## SHexCer 18:1;O2/16:0

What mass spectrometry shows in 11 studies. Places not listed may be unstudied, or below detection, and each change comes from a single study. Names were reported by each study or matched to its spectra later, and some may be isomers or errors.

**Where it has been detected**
- blood plasma (Homo sapiens) [2 studies]
- blood plasma (Mus musculus) [2 studies]
- basal ganglia (Mus musculus) [2 studies]
- cerebellum (Mus musculus) [2 studies]
- cerebral cortex (Mus musculus) [2 studies]
- hippocampus (Mus musculus) [2 studies]
- hypothalamus (Mus musculus) [2 studies]
- medulla (Mus musculus) [2 studies]
- midbrain (Mus musculus) [2 studies]
- olfactory bulb (Mus musculus) [2 studies]
- pons (Mus musculus) [2 studies]
- thalamus (Mus musculus) [2 studies]
- hippocampus (Homo sapiens) [1 study]
- brain (Mus musculus) [1 study]
- feces (Mus musculus) [1 study]
- testis (Mus musculus) [1 study]
- heart (Mus musculus) [1 study]
- cortical neurons (Mus musculus) [1 study]

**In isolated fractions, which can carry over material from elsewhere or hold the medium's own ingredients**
- kidney cortex, mitochondria (Rattus norvegicus) [1 study]

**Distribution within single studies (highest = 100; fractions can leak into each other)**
- Mus musculus: medulla 100, hypothalamus 88, pons 83, basal ganglia 73, down to olfactory bulb 22

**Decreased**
- colorectal cancer vs healthy controls [human feces]: 2.6-fold (n=30)

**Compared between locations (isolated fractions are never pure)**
- olfactory bulb vs cerebral cortex [brain regions of 92-week-old wild-type C57BL/6N mice]: 2.4-fold lower (n=15)